== Hordeum vulgare M0Y8M6 (Uncharacterized protein) ==

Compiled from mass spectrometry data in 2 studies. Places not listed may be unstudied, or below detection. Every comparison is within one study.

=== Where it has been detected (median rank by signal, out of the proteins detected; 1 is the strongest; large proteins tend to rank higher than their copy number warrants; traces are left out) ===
• root — rank 420 of 1900 (1 study)
• shoot — rank 480 of 1800 (1 study)
• root tip — rank 1100 of 3900 (1 study)